ANXA3 – Annexin, Felis catus

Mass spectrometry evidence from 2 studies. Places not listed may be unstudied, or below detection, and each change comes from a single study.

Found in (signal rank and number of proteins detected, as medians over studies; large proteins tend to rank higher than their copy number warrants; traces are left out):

  renal cortex; rank 230 of 2600 (1 study)
  renal medulla; rank 340 of 2400 (1 study)
  brain; rank 920 of 1300 (1 study)